Ctag2l1 – CTAG2-like 1, Mus musculus

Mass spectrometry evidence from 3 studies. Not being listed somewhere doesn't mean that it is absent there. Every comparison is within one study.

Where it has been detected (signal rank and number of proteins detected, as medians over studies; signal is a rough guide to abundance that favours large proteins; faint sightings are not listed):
spermatogonia — rank 3000 of 4600 (1 study)
testis — rank 5300 of 8600 (1 study)

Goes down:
oocytes isolated from mouse ovaries | postnatal day 5 vs day 2 | 2.3-fold (n=6)
oocytes isolated from mouse ovaries | postnatal day 10 vs day 5 | quantified only in P5 (n=6)